mpl (UDP-N-acetylmuramate--L-alanyl-gamma-D-glutamyl-meso-2,6-diaminoheptandioate ligase), Bordetella pertussis [Q7VUS5]

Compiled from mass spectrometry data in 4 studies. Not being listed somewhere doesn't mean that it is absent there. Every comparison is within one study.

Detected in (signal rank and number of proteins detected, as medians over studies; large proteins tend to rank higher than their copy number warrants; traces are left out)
* cultured cells  rank 600 of 1500 (3 studies, 390 to 1200)

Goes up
* Bordetella pertussis Tohama I cultured in Steiner-Scholte medium | hfq deletion vs wild type, both in iron-depleted medium | 3-fold (n=4)
* Bordetella pertussis Tohama I cultured in Steiner-Scholte medium | iron-depleted vs iron-replete medium, wild type | 1.7-fold (n=4)
* Bordetella pertussis Tohama I cultured in Steiner-Scholte medium | iron-depleted vs iron-replete medium, hfq mutant | 4.2-fold (n=4)